== Protein content of unstimulated human monocyte-derived dendritic cells (rows 1–530 of 2122) ==

Monocytes from the blood of healthy donors were cultured for four days with IL-4 and GM-CSF to give immature monocyte-derived dendritic cells. This is whole-cell lysate from cells left unstimulated, the control condition in a study of how a sialic acid–coated dendrimer and bacterial LPS alter early dendritic cell signalling. Proteins were quantified by label-free mass spectrometry.

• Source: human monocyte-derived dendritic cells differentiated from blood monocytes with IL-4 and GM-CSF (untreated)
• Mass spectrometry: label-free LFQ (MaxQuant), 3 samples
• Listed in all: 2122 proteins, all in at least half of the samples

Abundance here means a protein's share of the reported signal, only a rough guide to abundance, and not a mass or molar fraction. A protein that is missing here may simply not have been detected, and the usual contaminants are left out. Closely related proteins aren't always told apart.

symbol	description	abundance (ppm)
ACTB	Actin, cytoplasmic 1	87000
VIM/PRPH/GFAP/…	Vimentin	45000
AHNAK	Neuroblast differentiation-associated protein AHNAK	23000
ALOX15	Polyunsaturated fatty acid lipoxygenase ALOX15	18000
FLNA	Filamin-A	16000
MYH9/MYH10/MYH11	Myosin-9	16000
H4C1	Histone H4	13000
ANXA2/ANXA2P2	Annexin A2	13000
ENO1	Alpha-enolase	11000
PKM/PKLR	Pyruvate kinase PKM	11000
LCP1/PLS3/PLS1	Plastin-2	11000
H2AC14/H2AC12/H2AJ/…	Histone H2A type 1-J	11000
TMSB4X/TMSB4Y	Thymosin beta-4	11000
GAPDH/GAPDHS	Glyceraldehyde-3-phosphate dehydrogenase	9800
PFN1	Profilin-1	8700
GSN/DNAI7	Gelsolin	8400
TPM3	Tropomyosin alpha-3 chain	8300
S100A9	Protein S100-A9	8300
ALDOA/ALDOB	Fructose-bisphosphate aldolase A	8200
HSPA8/HSPA2	Heat shock cognate 71 kDa protein	8100
HSP90AB1/HSP90AB3P	Heat shock protein HSP 90-beta	7500
EEF1A1/EEF1A1P5/EEF1A2	Elongation factor 1-alpha 1	7500
TUBA1B	Tubulin alpha-1B chain	7400
S100A8	Protein S100-A8	7100
TUBB4B	Tubulin beta-4B chain	6800
H3C1/H3C15/H3-3A/…	Histone H3.1	6700
PPIA/PPIAL4A/PPIAL4D	Peptidyl-prolyl cis-trans isomerase A	6700
F13A1/EPB42	Coagulation factor XIII A chain	6600
TMSB10	Thymosin beta-10	6300
MSN	Moesin	6000
PGK1/PGK2	Phosphoglycerate kinase 1	5800
CFL1/CFL2	Cofilin-1	5800
TLN1/TLN2	Talin-1	5800
CAP1/CAP2	Adenylyl cyclase-associated protein 1	5600
H2BC14/H2BC15/H2BC9/…	Histone H2B type 1-M	5500
LGALS1	Galectin-1	5400
ANXA1	Annexin A1	5400
PLEC	Plectin	5000
TKT	Transketolase	4700
HSPA5	Endoplasmic reticulum chaperone BiP	4500
TPI1	Triosephosphate isomerase	4300
PDIA3	Protein disulfide-isomerase A3	4300
YWHAZ	14-3-3 protein zeta/delta	3900
ATP5F1B	ATP synthase F(1) complex subunit beta, mitochondrial	3700
ITGB2	Integrin beta-2	3700
SAMHD1	Deoxynucleoside triphosphate triphosphohydrolase SAMHD1	3700
CALR	Calreticulin	3600
RNH1	Ribonuclease inhibitor	3600
G6PD	Glucose-6-phosphate 1-dehydrogenase	3500
CLTC/CLTCL1	Clathrin heavy chain 1	3500
P4HB	Protein disulfide-isomerase	3400
S100A4	Protein S100-A4	3300
HSP90B1/HSP90B2P	Endoplasmin	3200
HNRNPA2B1	Heterogeneous nuclear ribonucleoproteins A2/B1	3200
EEF2	Elongation factor 2	3200
COTL1	Coactosin-like protein	3100
PRDX1	Peroxiredoxin-1	3100
HSP90AA1/HSP90AA5P/HSP90AA2P/…	Heat shock protein HSP 90-alpha	3100
ACTN4/SPTBN4	Alpha-actinin-4	3100
ANXA5	Annexin A5	3000
IQGAP1	Ras GTPase-activating-like protein IQGAP1	2900
WDR1	WD repeat-containing protein 1	2800
ARHGDIB	Rho GDP-dissociation inhibitor 2	2600
ATP5F1A	ATP synthase F(1) complex subunit alpha, mitochondrial	2600
MRC1	Macrophage mannose receptor 1	2600
ANXA6	Annexin A6	2600
TPM4	Tropomyosin alpha-4 chain	2500
CORO1A	Coronin-1A	2500
ACTR3/ACTR3B/ACTR3C	Actin-related protein 3	2500
DPYSL2/DPYSL3/CRMP1	Dihydropyrimidinase-related protein 2	2400
PGD	6-phosphogluconate dehydrogenase, decarboxylating	2400
H1-4	Histone H1.4	2400
TALDO1	Transaldolase	2400
CLIC1	Chloride intracellular channel protein 1	2400
MYL6/MYL6B	Myosin light polypeptide 6	2300
VCL	Vinculin	2300
PSAP	Prosaposin	2300
GSTP1	Glutathione S-transferase P	2300
LDHA/LDHAL6A	L-lactate dehydrogenase A chain	2300
LSP1	Lymphocyte-specific protein 1	2300
HSPA1B/HSPA1A	Heat shock 70 kDa protein 1B	2200
GNAI2/GNAI1/GNAO1/…	Guanine nucleotide-binding protein G(i) subunit alpha-2	2200
SH3BGRL3	SH3 domain-binding glutamic acid-rich-like protein 3	2200
RAB7A	Ras-related protein Rab-7a	2100
ARPC1B	Actin-related protein 2/3 complex subunit 1B	2100
GDI2	Rab GDP dissociation inhibitor beta	2100
MDH1	Malate dehydrogenase, cytoplasmic	2100
LMNA	Prelamin-A/C	2000
PGAM1/PGAM2/PGAM4	Phosphoglycerate mutase 1	2000
FABP5/FABP5P3	Fatty acid-binding protein 5	2000
SLC25A5	ADP/ATP translocase 2	2000
HNRNPK	Heterogeneous nuclear ribonucleoprotein K	1900
ACTC1/ACTA1/ACTG2/…	Actin, alpha cardiac muscle 1	1900
ARPC2	Actin-related protein 2/3 complex subunit 2	1900
TXN	Thioredoxin	1800
HNRNPA1/HNRNPA1L2	Heterogeneous nuclear ribonucleoprotein A1	1800
ITGAM	Integrin alpha-M	1800
MDH2	Malate dehydrogenase, mitochondrial	1800
YWHAB	14-3-3 protein beta/alpha	1800
ACTN1/ACTN2	Alpha-actinin-1	1800
HMGB1/HMGB1P1	High mobility group protein B1	1700
HSPD1	60 kDa heat shock protein, mitochondrial	1700
DYNC1H1	Cytoplasmic dynein 1 heavy chain 1	1700
ACTR2	Actin-related protein 2	1700
S100A11	Protein S100-A11	1700
S100A6	Protein S100-A6	1700
FBP1	Fructose-1,6-bisphosphatase 1	1700
TUBB/TUBB8B	Tubulin beta chain	1600
IRAG2	Inositol 1,4,5-triphosphate receptor associated 2	1600
LMNB1	Lamin-B1	1600
VCP	Transitional endoplasmic reticulum ATPase	1600
GPI	Glucose-6-phosphate isomerase	1600
CAPZB	F-actin-capping protein subunit beta	1600
H1-5	Histone H1.5	1600
LGALS3	Galectin-3	1500
CTSB	Cathepsin B	1500
FERMT3/FERMT1	Fermitin family homolog 3	1500
RAC1/RAC3	Ras-related C3 botulinum toxin substrate 1	1500
ZYX	Zyxin	1500
PPIB	Peptidyl-prolyl cis-trans isomerase B	1400
EVL	Ena/VASP-like protein	1400
ANXA11/ANXA13	Annexin A11	1400
CAT	Catalase	1400
EIF4A1	Eukaryotic initiation factor 4A-I	1400
TAGLN2/TAGLN3	Transgelin-2	1300
HCLS1	Hematopoietic lineage cell-specific protein	1300
GANAB	Neutral alpha-glucosidase AB	1300
EFHD2/EFHD1	EF-hand domain-containing protein D2	1300
AHSA1	Activator of 90 kDa heat shock protein ATPase homolog 1	1300
HNRNPU	Heterogeneous nuclear ribonucleoprotein U	1300
PCBP1	Poly(rC)-binding protein 1	1300
CAPZA1	F-actin-capping protein subunit alpha-1	1200
EIF5A/EIF5AL1/EIF5A2	Eukaryotic translation initiation factor 5A-1	1200
HLA-DRA/HLA-DQA2	HLA class II histocompatibility antigen, DR alpha chain	1200
CSE1L	Exportin-2	1200
STIP1	Stress-induced-phosphoprotein 1	1200
WDFY4	WD repeat- and FYVE domain-containing protein 4	1200
S100A10	Protein S100-A10	1100
HLA-DPB1	HLA class II histocompatibility antigen, DP beta 1 chain	1100
HLA-DRB1	HLA class II histocompatibility antigen, DRB1 beta chain	1100
YWHAE	14-3-3 protein epsilon	1100
IFI30	Gamma-interferon-inducible lysosomal thiol reductase	1100
PARK7	Parkinson disease protein 7	1100
GLUD1/GLUD2	Glutamate dehydrogenase 1, mitochondrial	1100
TYMP	Thymidine phosphorylase	1100
PDIA4	Protein disulfide-isomerase A4	1100
UBA1	Ubiquitin-like modifier-activating enzyme 1	1100
IDH2	Isocitrate dehydrogenase [NADP], mitochondrial	1100
MPO	Myeloperoxidase	1100
LAP3	Cytosol aminopeptidase	1100
RPS6KA1	Ribosomal protein S6 kinase alpha-1	1100
ATP6V1A	V-type proton ATPase catalytic subunit A	1100
PTPRC	Receptor-type tyrosine-protein phosphatase C	1100
ARPC3	Actin-related protein 2/3 complex subunit 3	1100
SERPINB1	Leukocyte elastase inhibitor	1100
MYL12A/MYL12B	Myosin regulatory light chain 12A	1100
HSPA9	Stress-70 protein, mitochondrial	1100
IDH1	Isocitrate dehydrogenase [NADP] cytoplasmic	1000
HSPB1	Heat shock protein beta-1	1000
RPS3A	Small ribosomal subunit protein eS1	1000
RHOA/RHOB	Transforming protein RhoA	1000
ARHGDIA	Rho GDP-dissociation inhibitor 1	1000
HMGB2	High mobility group protein B2	1000
ANPEP	Aminopeptidase N	1000
HADHA	Trifunctional enzyme subunit alpha, mitochondrial	1000
ATP6V1B2/ATP6V1B1	V-type proton ATPase subunit B, brain isoform	990
PRDX3	Thioredoxin-dependent peroxide reductase, mitochondrial	990
HNRNPC/HNRNPCL1/HNRNPCL4/…	Heterogeneous nuclear ribonucleoproteins C1/C2	980
SLC27A3	Long-chain fatty acid transport protein 3	970
CAPG	Macrophage-capping protein	970
CTSC	Dipeptidyl peptidase 1	970
TGM2/TGM5	Protein-glutamine gamma-glutamyltransferase 2	970
CD74	HLA class II histocompatibility antigen gamma chain	960
B2M	Beta-2-microglobulin	960
HNRNPM	Heterogeneous nuclear ribonucleoprotein M	930
FKBP1A	Peptidyl-prolyl cis-trans isomerase FKBP1A	930
PSME1	Proteasome activator complex subunit 1	920
RHOG	Rho-related GTP-binding protein RhoG	910
NCL	Nucleolin	900
WARS1	Tryptophan--tRNA ligase, cytoplasmic	900
RPLP2	Large ribosomal subunit protein P2	880
NME2/NME2P1	Nucleoside diphosphate kinase B	880
LASP1/NEBL	LIM and SH3 domain protein 1	870
MACROH2A1/MACROH2A2	Core histone macro-H2A.1	870
VASP	Vasodilator-stimulated phosphoprotein	860
TUFM	Elongation factor Tu, mitochondrial	860
HNRNPD	Heterogeneous nuclear ribonucleoprotein D0	850
MVP	Major vault protein	850
RPN1	Dolichyl-diphosphooligosaccharide--protein glycosyltransferase subunit 1	850
CTSS	Cathepsin S	850
RPSA	Small ribosomal subunit protein uS2	840
GNB1/GNB3	Guanine nucleotide-binding protein G(I)/G(S)/G(T) subunit beta-1	840
PFKP	ATP-dependent 6-phosphofructokinase, platelet type	820
ARPC5	Actin-related protein 2/3 complex subunit 5	820
VDAC1	Non-selective voltage-gated ion channel VDAC1	820
LTA4H	Leukotriene A-4 hydrolase	810
HNRNPA3	Heterogeneous nuclear ribonucleoprotein A3	810
LDHB	L-lactate dehydrogenase B chain	810
SQOR	Sulfide:quinone oxidoreductase, mitochondrial	800
RPS3	Small ribosomal subunit protein uS3	790
RPL7	Large ribosomal subunit protein uL30	790
HLA-A	HLA class I histocompatibility antigen, A alpha chain	790
HNRNPH1	Heterogeneous nuclear ribonucleoprotein H	790
CCT8	T-complex protein 1 subunit theta	790
PAK2	Serine/threonine-protein kinase PAK 2	780
PTPN6	Tyrosine-protein phosphatase non-receptor type 6	770
RAC2	Ras-related C3 botulinum toxin substrate 2	770
HSPE1	10 kDa heat shock protein, mitochondrial	770
YWHAG	14-3-3 protein gamma	760
CANX/CLGN	Calnexin	760
CKB	Creatine kinase B-type	760
BLVRB	Flavin reductase (NADPH)	750
RPS6	Small ribosomal subunit protein eS6	740
MNDA	Myeloid cell nuclear differentiation antigen	740
AP1B1	AP-1 complex subunit beta-1	740
XRCC5	X-ray repair cross-complementing protein 5	740
EEF1D	Elongation factor 1-delta	730
RPS27A/UBA52/UBB/…	Ubiquitin-ribosomal protein eS31 fusion protein	730
NPM1	Nucleophosmin	730
GSTO1	Glutathione S-transferase omega-1	730
MAPK1	Mitogen-activated protein kinase 1	730
PLIN3	Perilipin-3	720
HSPH1	Heat shock protein 105 kDa	720
PABPC1/PABPC3/PABPC1L/…	Polyadenylate-binding protein 1	720
PDIA6	Protein disulfide-isomerase A6	720
LRRFIP1	Leucine-rich repeat flightless-interacting protein 1	720
ARPC4	Actin-related protein 2/3 complex subunit 4	720
RACK1	Small ribosomal subunit protein RACK1	710
EEF1G	Elongation factor 1-gamma	710
CD44	CD44 antigen	700
ITGAX/ITGAD	Integrin alpha-X	690
LYZ	Lysozyme C	680
RAP1A	Ras-related protein Rap-1A	680
HNRNPL	Heterogeneous nuclear ribonucleoprotein L	660
AK2	Adenylate kinase 2, mitochondrial	660
NAPA/NAPB	Alpha-soluble NSF attachment protein	660
H2AC6/H2AC25/H2AC4	Histone H2A type 1-C	660
SFPQ	Splicing factor, proline- and glutamine-rich	650
CCT2	T-complex protein 1 subunit beta	650
YWHAH	14-3-3 protein eta	650
MAN2B1	Lysosomal alpha-mannosidase	640
HADHB	Trifunctional enzyme subunit beta, mitochondrial	630
RPL10A	Large ribosomal subunit protein uL1	630
BCAP31	B-cell receptor-associated protein 31	630
DDX39B	Spliceosome RNA helicase DDX39B	630
NCF2/ZKSCAN8	Neutrophil cytosol factor 2	630
XRCC6	X-ray repair cross-complementing protein 6	620
RPL6	Large ribosomal subunit protein eL6	620
RPL4	Large ribosomal subunit protein uL4	620
RTN4	Reticulon-4	620
RPS4X	Small ribosomal subunit protein eS4, X isoform	610
PTPRE	Receptor-type tyrosine-protein phosphatase epsilon	610
PRDX6	Peroxiredoxin-6	610
KPNB1	Importin subunit beta-1	600
MAPRE1/MAPRE3	Microtubule-associated protein RP/EB family member 1	590
COX5B	Cytochrome c oxidase subunit 5B, mitochondrial	590
TCP1	T-complex protein 1 subunit alpha	590
UGP2	UTP--glucose-1-phosphate uridylyltransferase	590
PDCD6IP	Programmed cell death 6-interacting protein	590
RPLP0/RPLP0P6	Large ribosomal subunit protein uL10	590
EHD4/EHD2	EH domain-containing protein 4	580
ACO2	Aconitate hydratase, mitochondrial	570
CCT5	T-complex protein 1 subunit epsilon	570
CDC42/RHOJ/RHOQ	Cell division control protein 42 homolog	560
CD209	CD209 antigen	560
COX4I1	Cytochrome c oxidase subunit 4 isoform 1, mitochondrial	560
CORO1C/CORO6	Coronin-1C	560
NPC2	NPC intracellular cholesterol transporter 2	560
TWF2	Twinfilin-2	560
CS	Citrate synthase, mitochondrial	560
NAGK	N-acetyl-D-glucosamine kinase	550
PPP1CA	Serine/threonine-protein phosphatase PP1-alpha catalytic subunit	550
YBX1	Y-box-binding protein 1	540
ACAA2	3-ketoacyl-CoA thiolase, mitochondrial	540
RAN	GTP-binding nuclear protein Ran	540
TPP1	Tripeptidyl-peptidase 1	540
PPP2R1A	Serine/threonine-protein phosphatase 2A 65 kDa regulatory subunit A alpha isoform	540
RPL7A	Large ribosomal subunit protein eL8	540
SEPTIN9	Septin-9	540
RPS11	Small ribosomal subunit protein uS17	530
ESYT1	Extended synaptotagmin-1	530
DBNL	Drebrin-like protein	530
ARF1/ARF3	ADP-ribosylation factor 1	530
DIAPH1	Protein diaphanous homolog 1	520
PRKDC	DNA-dependent protein kinase catalytic subunit	520
APOBR	Apolipoprotein B receptor	520
CST3	Cystatin-C	520
GSTK1	Glutathione S-transferase kappa 1	520
DDX17	Probable ATP-dependent RNA helicase DDX17	520
RPS12	Small ribosomal subunit protein eS12	510
MYL1/MYL3	Myosin light chain 1/3, skeletal muscle isoform	510
RPS8	Small ribosomal subunit protein eS8	510
GMFG	Glia maturation factor gamma	510
HSD17B4	Peroxisomal multifunctional enzyme type 2	510
SET/SETSIP	Protein SET	500
RPS9	Small ribosomal subunit protein uS4	500
COPB2	Coatomer subunit beta'	500
UQCRC1	Cytochrome b-c1 complex subunit 1, mitochondrial	500
CORO1B	Coronin-1B	500
RPL12	Large ribosomal subunit protein uL11	490
KHSRP	Far upstream element-binding protein 2	490
CD1B/CD1E	T-cell surface glycoprotein CD1b	490
ILF3/STRBP	Interleukin enhancer-binding factor 3	480
FASN	Fatty acid synthase	480
TUBB8	Tubulin beta-8 chain	480
PSMD11	26S proteasome non-ATPase regulatory subunit 11	480
RNPEP	Aminopeptidase B	480
PTBP1	Polypyrimidine tract-binding protein 1	480
CCT3	T-complex protein 1 subunit gamma	480
NONO	Non-POU domain-containing octamer-binding protein	480
MAOA	Amine oxidase [flavin-containing] A	470
RPL5	Large ribosomal subunit protein uL18	470
RPS14	Small ribosomal subunit protein uS11	470
PEBP1	Phosphatidylethanolamine-binding protein 1	470
CNDP2	Cytosolic non-specific dipeptidase	470
UQCRC2	Cytochrome b-c1 complex subunit 2, mitochondrial	470
PSME2	Proteasome activator complex subunit 2	460
COPA	Coatomer subunit alpha	460
SPN	Leukosialin	460
HK1	Hexokinase-1	460
HSPA4	Heat shock 70 kDa protein 4	450
KTN1/MARF1	Kinectin	450
GNB2	Guanine nucleotide-binding protein G(I)/G(S)/G(T) subunit beta-2	450
CAPZA2	F-actin-capping protein subunit alpha-2	450
DHX9	ATP-dependent RNA helicase A	440
SLC25A3	Solute carrier family 25 member 3	440
FSCN1	Fascin	440
AP2A1	AP-2 complex subunit alpha-1	440
VDAC2	Non-selective voltage-gated ion channel VDAC2	440
EPRS1	Bifunctional glutamate/proline--tRNA ligase	440
CRIP1	Cysteine-rich protein 1	430
MYO18A	Unconventional myosin-XVIIIa	430
EIF3A	Eukaryotic translation initiation factor 3 subunit A	430
RPS2	Small ribosomal subunit protein uS5	430
CYRIB	CYFIP-related Rac1 interactor B	430
PTGES3	Prostaglandin E synthase 3	430
ANXA4	Annexin A4	430
SRSF3	Serine/arginine-rich splicing factor 3	430
CCT6A/CCT6B	T-complex protein 1 subunit zeta	420
SND1	Staphylococcal nuclease domain-containing protein 1	420
PLEK	Pleckstrin	420
SAR1A	Small COPII coat GTPase SAR1A	420
SNX2	Sorting nexin-2	420
CSRP1	Cysteine and glycine-rich protein 1	420
MTPN	Myotrophin	410
ATP2A2/ATP2A1	Sarcoplasmic/endoplasmic reticulum calcium ATPase 2	410
CYFIP1	Cytoplasmic FMR1-interacting protein 1	410
CAST	Calpastatin	410
TPT1	Translationally-controlled tumor protein	410
RRBP1/CGN/NIN	Ribosome-binding protein 1	410
RPL18	Large ribosomal subunit protein eL18	410
GRB2	Growth factor receptor-bound protein 2	410
SOD1	Superoxide dismutase [Cu-Zn]	410
CNN2/CNN3	Calponin-2	410
AHCY	Adenosylhomocysteinase	410
EZR	Ezrin	400
ST13/ST13P5/ST13P4	Hsc70-interacting protein	400
RPL32	Large ribosomal subunit protein eL32	400
HINT1	Adenosine 5'-monophosphoramidase HINT1	400
ANP32A/ANP32D/ANP32CP	Acidic leucine-rich nuclear phosphoprotein 32 family member A	400
PFKL	ATP-dependent 6-phosphofructokinase, liver type	400
SYK/ZAP70/ANKK1	Tyrosine-protein kinase SYK	400
VAPA	Vesicle-associated membrane protein-associated protein A	400
RPS16	Small ribosomal subunit protein uS9	400
RAB11B	Ras-related protein Rab-11B	390
CCT4	T-complex protein 1 subunit delta	390
RPL30	Large ribosomal subunit protein eL30	390
ATP5PO	ATP synthase peripheral stalk subunit OSCP, mitochondrial	390
RPL3/RPL3L	Large ribosomal subunit protein uL3	390
PHB1	Prohibitin 1	390
COX5A	Cytochrome c oxidase subunit 5A, mitochondrial	390
ATP5F1C	ATP synthase F(1) complex subunit gamma, mitochondrial	390
VAT1	Synaptic vesicle membrane protein VAT-1 homolog	390
DLD	Dihydrolipoyl dehydrogenase, mitochondrial	390
APBB1IP	Amyloid beta A4 precursor protein-binding family B member 1-interacting protein	380
YWHAQ	14-3-3 protein theta	380
GSR	Glutathione reductase, mitochondrial	380
CORO7	Coronin-7	380
SEPTIN2	Septin-2	380
HNRNPR	Heterogeneous nuclear ribonucleoprotein R	380
ACLY	ATP-citrate synthase	380
DECR1	2,4-dienoyl-CoA reductase [(3E)-enoyl-CoA-producing], mitochondrial	380
HNRNPUL2	Heterogeneous nuclear ribonucleoprotein U-like protein 2	380
H1-2	Histone H1.2	380
ATP5PB	ATP synthase peripheral stalk subunit b, mitochondrial	380
SLC25A20	Mitochondrial carnitine/acylcarnitine carrier protein	380
CTSD	Cathepsin D	370
PSMA6	Proteasome subunit alpha type-6	370
PSMA5	Proteasome subunit alpha type-5	370
HNRNPF	Heterogeneous nuclear ribonucleoprotein F	370
RPS20	Small ribosomal subunit protein uS10	370
KIF5B/KIF5A	Kinesin-1 heavy chain	370
DOCK2	Dedicator of cytokinesis protein 2	360
EIF4G1/C7orf57	Eukaryotic translation initiation factor 4 gamma 1	360
RBMX/RBMXL2	RNA-binding motif protein, X chromosome	360
NIBAN1	Protein Niban 1	360
CDC37	Hsp90 co-chaperone Cdc37	360
ECHS1	Enoyl-CoA hydratase, mitochondrial	360
REEP5	Receptor expression-enhancing protein 5	360
RPS15A	Small ribosomal subunit protein uS8	350
HYOU1/TEX15	Hypoxia up-regulated protein 1	350
COPB1	Coatomer subunit beta	350
GPX1	Glutathione peroxidase 1	350
RPS18	Small ribosomal subunit protein uS13	350
CCT7	T-complex protein 1 subunit eta	350
SEPTIN7/SEPTIN14	Septin-7	350
CPVL	Probable serine carboxypeptidase CPVL	350
PGLS	6-phosphogluconolactonase	350
PTMA	Prothymosin alpha	350
SH3BGRL	Adapter SH3BGRL	350
CAPN1	Calpain-1 catalytic subunit	350
KCTD12/KCTD16/KCTD8	BTB/POZ domain-containing protein KCTD12	340
INPP5D/CLNK	Phosphatidylinositol 3,4,5-trisphosphate 5-phosphatase 1	340
MYO1F	Unconventional myosin-If	340
STK10	Serine/threonine-protein kinase 10	340
CD1A	T-cell surface glycoprotein CD1a	340
LIMS1/LIMS2	LIM and senescent cell antigen-like-containing domain protein 1	340
ALDH9A1	4-trimethylaminobutyraldehyde dehydrogenase	340
NPEPPS/NPEPPSL1	Puromycin-sensitive aminopeptidase	340
USO1	General vesicular transport factor p115	340
IMMT	MICOS complex subunit MIC60	330
AKR1A1	Aldo-keto reductase family 1 member A1	330
RPS19	Small ribosomal subunit protein eS19	330
UBA6	Ubiquitin-like modifier-activating enzyme 6	330
TMPO	Lamina-associated polypeptide 2, isoforms beta/gamma	330
PSMD2	26S proteasome non-ATPase regulatory subunit 2	330
CTSZ	Cathepsin Z	330
SERBP1	SERPINE1 mRNA-binding protein 1	330
RPN2	Dolichyl-diphosphooligosaccharide--protein glycosyltransferase subunit 2	330
PDXK	Pyridoxal kinase	320
UBE2L3	Ubiquitin-conjugating enzyme E2 L3	320
ARCN1	Coatomer subunit delta	320
MTHFD1	C-1-tetrahydrofolate synthase, cytoplasmic	320
PGM2	Phosphopentomutase	320
PRKCSH	Glucosidase 2 subunit beta	320
NSF	Vesicle-fusing ATPase	320
STAB1	Stabilin-1	320
NIBAN2	Protein Niban 2	320
RAB1A	Ras-related protein Rab-1A	320
RPS13	Small ribosomal subunit protein uS15	320
HK3/HKDC1	Hexokinase-3	320
ACADVL	Very long-chain specific acyl-CoA dehydrogenase, mitochondrial	310
OTUB1	Ubiquitin thioesterase OTUB1	310
COPG1	Coatomer subunit gamma-1	310
ERP29	Endoplasmic reticulum resident protein 29	310
RPL17	Large ribosomal subunit protein uL22	310
RPL11	Large ribosomal subunit protein uL5	310
ERP44	Endoplasmic reticulum resident protein 44	310
BASP1	Brain acid soluble protein 1	310
TPM2	Tropomyosin beta chain	310
TBCA	Tubulin-specific chaperone A	310
PA2G4	Proliferation-associated protein 2G4	310
VPS35	Vacuolar protein sorting-associated protein 35	300
CLTA	Clathrin light chain A	300
MT-CO2	Cytochrome c oxidase subunit 2	300
PICALM/SNAP91	Phosphatidylinositol-binding clathrin assembly protein	300
MAP4	Microtubule-associated protein 4	300
ANXA7	Annexin A7	300
CSTB	Cystatin-B	300
RPS27	Small ribosomal subunit protein eS27	300
RPL10	Large ribosomal subunit protein uL16	300
PRDX5	Peroxiredoxin-5, mitochondrial	300
PSMA1	Proteasome subunit alpha type-1	300
PSMA7/PSMA8	Proteasome subunit alpha type-7	300
ATP1A1/ATP1A3/ATP1A4/…	Sodium/potassium-transporting ATPase subunit alpha-1	290
TRIM28	Transcription intermediary factor 1-beta	290
RALY	RNA-binding protein Raly	290
PEA15	Astrocytic phosphoprotein PEA-15	290
MATR3	Matrin-3	290
H2BC21/H2BC3/H2BC17/…	Histone H2B type 2-E	290
TMOD3/TMOD1	Tropomodulin-3	290
CLIC2	Chloride intracellular channel protein 2	290
ETHE1	Persulfide dioxygenase ETHE1, mitochondrial	290
RAD23B	UV excision repair protein RAD23 homolog B	290
CES1/CES1P1	Liver carboxylesterase 1	290
ATP5PD	ATP synthase peripheral stalk subunit d, mitochondrial	280
PHB2	Prohibitin-2	280
BLVRA	Biliverdin reductase A	280
NNT	NAD(P) transhydrogenase, mitochondrial	280
RAB5C	Ras-related protein Rab-5C	280
RAB14	Ras-related protein Rab-14	280
ITGB1	Integrin beta-1	280
SDHA	Succinate dehydrogenase [ubiquinone] flavoprotein subunit, mitochondrial	280
FLII	Protein flightless-1 homolog	280
SF3B1	Splicing factor 3B subunit 1	270
DARS1	Aspartate--tRNA ligase, cytoplasmic	270
NCKAP1L	Nck-associated protein 1-like	270
HLA-DPA1	HLA class II histocompatibility antigen, DP alpha 1 chain	270
DNM2	Dynamin-2	270
PPBP	Platelet basic protein	270
CLIC4	Chloride intracellular channel protein 4	270
TES	Testin	270
SUB1	Activated RNA polymerase II transcriptional coactivator p15	270
STXBP2	Syntaxin-binding protein 2	270
ATP6V1E1/ATP6V1E2	V-type proton ATPase subunit E 1	270
PRKAR1A/PRKAR1B	cAMP-dependent protein kinase type I-alpha regulatory subunit	270
PALLD/MYPN	Palladin	270
RPL26	Large ribosomal subunit protein uL24	270
PSMB1	Proteasome subunit beta type-1	260
TUBB6	Tubulin beta-6 chain	260
PCBP2/PCBP3	Poly(rC)-binding protein 2	260
AIFM1	Apoptosis-inducing factor 1, mitochondrial	260
UBE2N/UBE2NL	Ubiquitin-conjugating enzyme E2 N	260
ACE	Angiotensin-converting enzyme	260
APRT	Adenine phosphoribosyltransferase	260
CAPN2	Calpain-2 catalytic subunit	260
CBR1	Carbonyl reductase [NADPH] 1	260
PSMA3	Proteasome subunit alpha type-3	260
NARS1	Asparagine--tRNA ligase, cytoplasmic	260
PSMA4	Proteasome subunit alpha type-4	260
RPS7	Small ribosomal subunit protein eS7	260
ERH	Enhancer of rudimentary homolog	260
IL16	Pro-interleukin-16	260
SH3BP1	SH3 domain-binding protein 1	260
PYGB	Glycogen phosphorylase, brain form	260
ELMO1	Engulfment and cell motility protein 1	260
ETFB	Electron transfer flavoprotein subunit beta	250
OSTF1	Osteoclast-stimulating factor 1	250
TPP2	Tripeptidyl-peptidase 2	250
SRSF1	Serine/arginine-rich splicing factor 1	250
ALDH2	Aldehyde dehydrogenase, mitochondrial	250
ILK	Scaffold protein ILK	250
FKBP5	Peptidyl-prolyl cis-trans isomerase FKBP5	250
AP2M1	AP-2 complex subunit mu	250
EIF3C/EIF3CL	Eukaryotic translation initiation factor 3 subunit C	250
FLNB	Filamin-B	250
VARS1	Valine--tRNA ligase	250
FUS	RNA-binding protein FUS	250
CSK	Tyrosine-protein kinase CSK	250
ATL3	Atlastin-3	240

Cytoskeletal proteins (actin, vimentin, filamin-A, myosin-9, plastin-2) and glycolytic enzymes lead the list, as expected for motile myeloid cells. The lipoxygenase ALOX15 is among the most abundant proteins, consistent with its strong induction by IL-4 during culture. Myeloid proteins such as S100A8, S100A9, coagulation factor XIII A chain and integrin beta-2 reflect the monocyte origin of these cells.